I79_003587 – Reticulocalbin-2, Cricetulus griseus

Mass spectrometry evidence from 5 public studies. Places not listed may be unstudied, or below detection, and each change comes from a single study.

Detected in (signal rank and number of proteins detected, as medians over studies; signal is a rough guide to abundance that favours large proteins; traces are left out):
CHO-K1 cells [rank 850 of 4400 (3 studies, 720 to 1700)]
CHO-K1GS cells [rank 1400 of 4700 (1 study)]
V79 cells [rank 1000 of 2200 (1 study)]

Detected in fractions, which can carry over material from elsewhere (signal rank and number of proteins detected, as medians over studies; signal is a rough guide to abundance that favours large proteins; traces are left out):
CHO cells, subcellular fractions pooled [rank 810 of 4600 (1 study)]